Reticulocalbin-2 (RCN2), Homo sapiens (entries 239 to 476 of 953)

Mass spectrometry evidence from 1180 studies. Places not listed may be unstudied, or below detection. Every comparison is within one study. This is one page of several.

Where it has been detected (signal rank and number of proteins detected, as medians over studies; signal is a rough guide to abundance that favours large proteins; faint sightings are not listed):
MOLT-4 cells: no. 1300 of 5600 (2 studies, 1100 to 1500)
LNCaP cells: no. 1200 of 5000 (8 studies, middle half 970 to 1900)
KMS-34 cells: no. 1200 of 4700 (1 study)
melanoma tumor: no. 910 of 2700 (1 study)
HFE cells: no. 720 of 1700 (1 study)
retina: no. 1100 of 4100 (2 studies, 1000 to 1200)
SaOS-2 cells: no. 1500 of 7000 (1 study)
SK-MEL-239 cells: no. 1200 of 4700 (1 study)
giant cell tumor of bone cells: no. 1500 of 7000 (1 study)
AC16 cells: no. 1400 of 6500 (2 studies, 1200 to 1600)
293T cells (Homo sapiens with Severe acute respiratory syndrome coronavirus 2): no. 1500 of 7600 (1 study)
jejunal enteroids: no. 1500 of 6700 (1 study)
pericytes (Homo sapiens with Severe acute respiratory syndrome coronavirus 2): no. 1400 of 6500 (1 study)
A549 cells: no. 1400 of 6200 (29 studies, middle half 1200 to 1600)
293T cells: no. 1300 of 5400 (2 studies, 1100 to 1500)
colorectal cancer organoids: no. 1400 of 6200 (3 studies, 1200 to 1700)
skin fibroblasts: no. 1100 of 4100 (9 studies, middle half 920 to 1500)
AMO-1 cells: no. 1300 of 5300 (1 study)
A549 cells (Homo sapiens with Severe acute respiratory syndrome coronavirus 2): no. 1100 of 4100 (4 studies, 710 to 1500)
22Rv1 cells: no. 1300 of 5200 (7 studies, 630 to 3300)
RPMI-8226 cells: no. 1400 of 6200 (2 studies, 1300 to 1500)
SU-DIPGXIII cells: no. 920 of 2600 (1 study)
bronchial epithelial cells (Homo sapiens with Severe acute respiratory syndrome coronavirus 2): no. 1300 of 5400 (1 study)
valve interstitial cells: no. 1600 of 7600 (1 study)
medulloblastoma tumor: no. 1700 of 8300 (1 study)
lymph node perfusate: no. 700 of 1500 (1 study)
olfactory neuroepithelial cells: no. 990 of 2900 (1 study)
Hs 578T cells: no. 1400 of 5600 (2 studies, 1100 to 1700)
Calu-3 cells (Homo sapiens with Severe acute respiratory syndrome coronavirus 2): no. 1600 of 7400 (4 studies, 1400 to 2500)
astrocytes: no. 1300 of 4800 (2 studies, 910 to 1600)
KYSE-270 cells: no. 1700 of 8300 (1 study)
sensorimotor cortex: no. 1000 of 3200 (1 study)
cervical squamous cell carcinoma cells: no. 1500 of 6300 (1 study)
H1792 cells: no. 1000 of 2900 (1 study)
urothelial tumoroids: no. 1200 of 3800 (1 study)
SW1990 cells: no. 1600 of 7000 (1 study)
colon organoids: no. 1300 of 4800 (2 studies, 1200 to 1400)
pericytes (Homo sapiens with Human immunodeficiency virus 1 with Severe acute respiratory syndrome coronavirus 2): no. 1500 of 6500 (1 study)
bronchial epithelial cells (Homo sapiens with Severe acute respiratory syndrome-related coronavirus): no. 1400 of 5400 (1 study)
amygdala: no. 780 of 1700 (1 study)
stem cell-derived cardiomyocyte aggregates: no. 1200 of 4000 (1 study)
NBL-S cells: no. 1200 of 3900 (1 study)
T47D cells: no. 1200 of 4300 (8 studies, middle half 1000 to 1600)
HepG2 cells: no. 1500 of 6000 (20 studies, middle half 1100 to 2000)
urothelial tumor cells: no. 1200 of 3700 (1 study)
trophectoderm stem cells: no. 1000 of 3000 (1 study)
BE(2)-C cells: no. 1400 of 5400 (2 studies, 1200 to 1600)
neuroblastoma cells: no. 990 of 2700 (2 studies, 950 to 1000)
MCF-7 cells: no. 1200 of 4200 (32 studies, middle half 980 to 1400)
Hep3B2.1-7 cells: no. 1500 of 6600 (1 study)
pancreatic stellate cells: no. 980 of 2600 (2 studies, 710 to 1200)
A431/CCKBR cells: no. 1100 of 3500 (1 study)
kidney tubular epithelial cells: no. 1800 of 9200 (1 study)
endothelial colony forming cells: no. 1800 of 8300 (1 study)
myoblasts: no. 1000 of 2700 (2 studies, 790 to 1200)
metastatic pancreatic ductal adenocarcinoma tumor: no. 1600 of 7000 (1 study)
TIG-3 cells: no. 1600 of 6700 (1 study)
DKFZ-BT40 cells: no. 1500 of 5600 (1 study)
aortic endothelial cells: no. 1500 of 6100 (2 studies, 960 to 2100)
U-87 MG cells: no. 1700 of 7400 (3 studies, 1200 to 1900)
WM-266-4 cells: no. 960 of 2500 (1 study)
coronary artery endothelial cells: no. 1200 of 3900 (4 studies, 390 to 1800)
GSC456 glioblastoma stem cells: no. 1600 of 7000 (1 study)
SK-BR-3 cells: no. 1500 of 5600 (3 studies, 700 to 3200)
MRC-5 cells (Homo sapiens with Simian adenovirus Y25 with Severe acute respiratory syndrome coronavirus 2): no. 1500 of 5900 (1 study)
placenta barrier model: no. 1600 of 7000 (1 study)
A431 cells: no. 1700 of 7900 (3 studies, 1500 to 2800)
blood outgrowth endothelial cells: no. 1800 of 8300 (1 study)
oocytes: no. 860 of 1900 (1 study)
AsPC-1 cells: no. 1600 of 6700 (1 study)
Huh-7 Lunet cells: no. 1000 of 2700 (1 study)
Panc 10.05 cells: no. 1500 of 5500 (1 study)
Ewing sarcoma xenograft tumors (Homo sapiens with Mus musculus): no. 1500 of 5600 (1 study)
DU145 cells: no. 1600 of 6200 (2 studies)
cerebral cortex: no. 1500 of 5500 (5 studies, 590 to 3500)
SiHa cells (Homo sapiens with Human papillomavirus type 16): no. 1200 of 3900 (1 study)
acute myeloid leukemia cells: no. 1300 of 4300 (1 study)
ALL-SIL cells: no. 1100 of 3300 (1 study)
RT-112 cells: no. 1000 of 2600 (2 studies, 910 to 1100)
SW620 cells: no. 1600 of 6500 (5 studies, 1400 to 3300)
HCC1937 cells: no. 1300 of 4100 (1 study)
brain organoids (Homo sapiens with Oropouche virus): no. 1400 of 5200 (1 study)
LOUCY cells: no. 1200 of 3600 (1 study)
pelvis: no. 1500 of 5400 (1 study)
MDA-MB-415 cells: no. 1300 of 4000 (1 study)
A549 cells (Homo sapiens with Influenza A virus): no. 1700 of 7100 (4 studies, 1600 to 1900)
Kasumi-1 cells: no. 1400 of 4500 (3 studies, 1100 to 1500)
cancer-associated fibroblasts: no. 1700 of 6700 (2 studies, 1200 to 2100)
CFPAC-1 cells: no. 950 of 2200 (2 studies, 840 to 1000)
white matter: no. 1200 of 3600 (3 studies, 740 to 1600)
skin organoid epidermis: no. 1700 of 7100 (1 study)
cardiac endothelial cells: no. 1900 of 8400 (1 study)
lung adenocarcinoma cells: no. 1700 of 7100 (2 studies, 880 to 2600)
HL-60 cells: no. 1500 of 5700 (3 studies, 1400 to 2300)
keratinocytes: no. 1300 of 4100 (6 studies, 1200 to 2000)
hepatic stellate cells: no. 1600 of 6400 (1 study)
inner annulus fibrosus: no. 640 of 970 (1 study)
prefrontal cortex: no. 1400 of 5000 (2 studies, 920 to 2000)
T-ALL cells: no. 1400 of 4800 (2 studies, 1100 to 1700)
T2 cells: no. 1400 of 4700 (1 study)
temporal cortex: no. 1400 of 4800 (2 studies, 1100 to 1700)
chorionic villi: no. 800 of 1500 (1 study)
mesangial cells: no. 1700 of 6800 (1 study)
HT-1080 cells: no. 1500 of 5000 (5 studies, 1300 to 2200)
leukemic stem/progenitor cells: no. 1800 of 7800 (1 study)
osteoblasts: no. 1700 of 7100 (1 study)
aortic smooth muscle cells: no. 1500 of 5300 (1 study)
SUP-T1 cells: no. 1100 of 2700 (2 studies, 1000 to 1100)
WPMY-1 cells: no. 1100 of 3100 (1 study)
NB4 cells: no. 1500 of 4900 (2 studies, 1300 to 1600)
differentiated SH-SY5Y cells: no. 760 of 1300 (1 study)
MO3.13 cells: no. 890 of 1800 (4 studies, 410 to 2000)
outer annulus fibrosus: no. 820 of 1500 (1 study)
mobilized peripheral blood CD34+ cells: no. 1900 of 8300 (1 study)
nasal epithelium ALI culture (Homo sapiens with Severe acute respiratory syndrome coronavirus 2): no. 1400 of 4300 (1 study)
nasal epithelium ALI culture: no. 1400 of 4300 (1 study)
A1847 cells: no. 1400 of 4400 (1 study)
HaCaT cells: no. 1500 of 4900 (6 studies, 1300 to 2000)
Merkel cell carcinoma xenograft tumor (Homo sapiens with Mus musculus): no. 2200 of 11000 (1 study)
umbilical vein endothelial cells: no. 1400 of 4100 (6 studies, 770 to 2100)
DAOY cells: no. 1600 of 5900 (2 studies, 1500 to 1800)
NP/inner annulus fibrosus: no. 680 of 990 (1 study)
fibroblasts (Homo sapiens with Human betaherpesvirus 5): no. 1800 of 6900 (1 study)
SUM159PT cells: no. 1600 of 5500 (5 studies, 370 to 2600)
liver endothelial cells: no. 2000 of 8400 (1 study)
RKO cells: no. 1700 of 5900 (7 studies, 830 to 3300)
BJ-5ta cells: no. 1700 of 6400 (1 study)
N/TERT keratinocytes: no. 1500 of 4700 (1 study)
LNCaP AI cells: no. 1800 of 6700 (1 study)
H1975 cells: no. 1200 of 3000 (1 study)
HUVEC-CS cells: no. 1700 of 5900 (1 study)
HaCaT cells (Homo sapiens with Human alphaherpesvirus 1): no. 1600 of 5800 (1 study)
dermal fibroblasts: no. 1500 of 5000 (9 studies, middle half 1000 to 2200)
hCMEC/D3 cells: no. 1600 of 5500 (2 studies, 1100 to 2100)
iris: no. 1100 of 2800 (1 study)
pericytes: no. 1800 of 6500 (1 study)
pancreatic tumor: no. 1600 of 5100 (4 studies, 1200 to 2900)
SKOV3-IP1 cells: no. 1700 of 6300 (1 study)
PNT1A cells: no. 1600 of 5300 (1 study)
EBC-1 cells: no. 1500 of 5000 (2 studies, 680 to 2400)
ReN-derived astrocytes: no. 1100 of 2300 (1 study)
LN-18 cells: no. 1000 of 2300 (1 study)
thymus: no. 1200 of 3100 (1 study)
bone marrow mesenchymal stem cells: no. 1600 of 5500 (2 studies, 1500 to 1800)
RC-K8 cells: no. 1900 of 7800 (1 study)
NCI-H2030 cells: no. 1700 of 5600 (2 studies, 1400 to 1900)
induced neurons: no. 1700 of 5900 (5 studies, 740 to 2200)
DKFZ-BT66 cells: no. 1700 of 5700 (1 study)
medulla oblongata: no. 1200 of 2900 (1 study)
IMR-90 cells: no. 1900 of 7500 (1 study)
limbal epithelial stem cells: no. 1400 of 4100 (1 study)
RCC4 cells: no. 1800 of 6300 (1 study)
cultured adipocytes: no. 1700 of 6000 (1 study)
MCF10A cells: no. 1700 of 5600 (9 studies, middle half 1400 to 1900)
BT12 cells: no. 1100 of 2400 (1 study)
PEER cells: no. 1300 of 3400 (1 study)
RD cells: no. 2000 of 7700 (2 studies)
diffuse intrinsic pontine glioma cells: no. 1100 of 2600 (1 study)
pancreatic tumor epithelium: no. 1300 of 3200 (1 study)
microglia: no. 1900 of 7200 (1 study)
pancreatic cancer cell lines: no. 1300 of 3500 (1 study)
hepatic progenitor cells: no. 1300 of 3400 (1 study)
PC-3 cells: no. 1900 of 6600 (8 studies, middle half 1600 to 2100)
HPB-ALL cells: no. 1300 of 3200 (1 study)
KURAMOCHI cells: no. 1600 of 5100 (1 study)
pancreatic β-like cell spheroids: no. 1100 of 2400 (1 study)
H441 cells: no. 2000 of 7600 (3 studies, 1300 to 2600)
brain: no. 1700 of 5100 (3 studies, 1600 to 3500)
HT-29 cells: no. 2000 of 7500 (5 studies, 1400 to 3300)
KG-1a cells: no. 1800 of 6000 (1 study)
parietal cortex: no. 1400 of 3700 (1 study)
OV81.2 cells: no. 2000 of 7200 (1 study)
liver metastasis: no. 2000 of 7000 (1 study)
LUHMES cells: no. 1600 of 4700 (2 studies, 540 to 2700)
VCaP cells: no. 1900 of 6300 (2 studies, 1600 to 2200)
AGS cells: no. 1700 of 5300 (3 studies, 1500 to 1800)
prostate tumor xenograft: no. 920 of 1500 (1 study)
Patu-T cells: no. 1200 of 2800 (1 study)
MDA-MB-231 cells: no. 1600 of 4500 (33 studies, middle half 1300 to 1900)
MDA-MB-436 cells: no. 960 of 1600 (1 study)
HCT-15 cells: no. 1800 of 5900 (2 studies, 1400 to 2200)
lung endothelial cells: no. 2200 of 8500 (1 study)
circulating osteoprogenitor cells: no. 1300 of 2900 (1 study)
alveolar type 2 epithelial cells: no. 1200 of 2600 (1 study)
internal thoracic artery endothelial cells: no. 1300 of 3000 (1 study)
epidermal keratinocytes: no. 870 of 1300 (1 study)
BT-549 cells: no. 2000 of 7000 (3 studies, 1600 to 2000)
DLD-1 cells: no. 1600 of 4200 (8 studies, middle half 1000 to 1900)
THP-1 macrophages: no. 1800 of 5500 (5 studies, 980 to 3200)
SK-MEL-147 cells: no. 2200 of 8000 (1 study)
NLF cells: no. 1500 of 3600 (1 study)
H1944 cells: no. 1300 of 2700 (1 study)
embryoid bodies: no. 2100 of 7200 (1 study)
head and neck squamous cell carcinoma tumor: no. 2400 of 9200 (1 study)
A673 cells: no. 1900 of 5900 (2 studies, 1200 to 2600)
Jurkat cells: no. 1900 of 5900 (16 studies, middle half 1300 to 2300)
HPAF-II cells: no. 1700 of 4900 (1 study)
HepAD38 cells: no. 1600 of 4400 (1 study)
MIA PaCa-2 cells: no. 1800 of 5200 (9 studies, middle half 1600 to 2000)
cerebrospinal fluid: no. 930 of 1400 (2 studies, 840 to 1000)
iPSC-derived cardioids: no. 1700 of 4600 (1 study)
ovarian carcinoma: no. 1700 of 4400 (1 study)
KG-1 cells: no. 1900 of 6000 (1 study)
THP-1 cells: no. 1900 of 6000 (11 studies, middle half 1800 to 3100)
RERF-LC-KJ cells: no. 1400 of 3300 (1 study)
MKL-1 cells (Homo sapiens with Merkel cell polyomavirus): no. 1600 of 3900 (1 study)
OKF6/TERT1 cells: no. 1600 of 4100 (1 study)
OVCAR-8 cells: no. 2000 of 6300 (2 studies, 1300 to 2700)
LN-229 cells: no. 1100 of 2000 (2 studies, 720 to 1500)
BJ fibroblasts: no. 1300 of 2500 (1 study)
H1299 cells: no. 2100 of 7300 (3 studies, 1000 to 2500)
HSB-2 cells: no. 1500 of 3300 (1 study)
ARPE-19 cells: no. 2000 of 6600 (2 studies, 980 to 3100)
ECRF24 cells: no. 1500 of 3300 (1 study)
Capan-2 cells: no. 1500 of 3600 (2 studies, 1200 to 1900)
pancreatic cancer cells: no. 2000 of 6300 (3 studies, 1800 to 4200)
T24 cells: no. 1900 of 5700 (3 studies, 1900 to 2400)
LP-1 cells: no. 2300 of 8100 (1 study)
SKM-1 cells: no. 2000 of 6000 (1 study)
muscle-tendon tissue: no. 1400 of 3000 (1 study)
LS1034 cells: no. 2300 of 7900 (1 study)
EA.hy926 cells: no. 2300 of 7900 (2 studies, 1200 to 3400)
OVCAR-3 cells: no. 2200 of 7300 (3 studies, 330 to 2200)
HFF-1 cells (Homo sapiens with Monkeypox virus): no. 1400 of 3000 (1 study)
MRC-5 cells: no. 1500 of 3500 (3 studies, 790 to 2200)
HSC-6 cells: no. 1500 of 3200 (1 study)
iPSC-derived neural stem cells: no. 1000 of 1500 (1 study)
MD55A3 cells: no. 2300 of 7700 (1 study)
UPMM2 cells: no. 1400 of 3000 (1 study)
iPSC-derived neural stem cells (Homo sapiens with Zika virus): no. 1000 of 1500 (1 study)
PLB-985 cells: no. 2000 of 5900 (1 study)
MM.1S cells: no. 2000 of 5600 (8 studies, middle half 1500 to 2800)
iPSC-derived neural stem cells (Homo sapiens with Dengue virus): no. 1000 of 1500 (1 study)
2102Ep cells: no. 1500 of 3200 (1 study)
PANC-1 and stellate cell co-culture: no. 1200 of 2200 (1 study)
P12-ICHIKAWA cells: no. 1500 of 3300 (1 study)
olfactory bulb: no. 1400 of 2700 (1 study)
Caki-1 cells: no. 1500 of 3400 (1 study)